nhaB Na(+)/H(+) antiporter NhaB, Escherichia coli

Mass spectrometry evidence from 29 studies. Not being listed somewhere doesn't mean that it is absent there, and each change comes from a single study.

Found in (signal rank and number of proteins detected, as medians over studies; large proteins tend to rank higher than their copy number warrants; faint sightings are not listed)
cultured cells — no. 1100 of 2100 (22 studies, middle half 880 to 1200)
cultured cells (Escherichia coli with Escherichia phage hildybeyeler) — no. 1400 of 2400 (1 study)
biofilm (Proteus mirabilis with Escherichia coli) — no. 2500 of 5300 (1 study)
biofilm (Proteus mirabilis with Escherichia coli with Enterococcus faecalis) — no. 2700 of 5700 (1 study)

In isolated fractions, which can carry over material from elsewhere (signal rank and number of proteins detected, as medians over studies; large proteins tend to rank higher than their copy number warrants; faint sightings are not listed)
cultured cells, protein aggregates — no. 260 of 2400 (1 study)
cultured cells, membranes — no. 320 of 1300 (1 study)
cultured cells, membrane vesicles, gradient fraction 3 — no. 420 of 1600 (1 study)
cultured cells, membrane vesicles, gradient fraction 4 — no. 460 of 2000 (1 study)
cultured cells, membrane vesicles, gradient fraction 5 — no. 550 of 2000 (1 study)

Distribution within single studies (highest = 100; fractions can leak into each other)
fractions of cultured cells: membrane vesicles, gradient fraction 4 100, membrane vesicles, gradient fraction 3 95, membrane vesicles, gradient fraction 5 76, membrane vesicles, gradient fraction 2 72, down to membrane vesicles 29
fractions of cultured cells: Tris/Triton X-100-soluble fraction 100, Tris/SDS-soluble fraction 85

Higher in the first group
Escherichia coli K-12 MG1655 cells grown in Gutnick minimal medium and nitrogen-starved for 24 h; hfq deletion vs wild type: 1.9-fold (n=3)
Escherichia coli ATCC 25922 grown to early stationary phase in Mueller-Hinton broth; nitroxoline-resistant mutant M7 vs wild type: 1.5-fold (n=4)
Escherichia coli BW25113 cells grown anaerobically in LB with nitrate; mnmA deletion vs wild type: 1.9-fold (n=3)

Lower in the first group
Escherichia coli K-12 MG1655 cultures; 5x rnpA49 amplification vs rnpA49 parent, both at 30 C: 1.4-fold (n=2)

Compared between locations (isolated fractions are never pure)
Escherichia coli K-12 MG1655 cells grown in LB to early stationary phase; Tris/Triton X-100-soluble fraction vs Tris-soluble fraction: quantified only in Triton-soluble (n=3)
Escherichia coli K-12 MG1655 cells grown in LB to early stationary phase; Tris/SDS-soluble fraction vs Tris-soluble fraction: quantified only in SDS-soluble (n=3)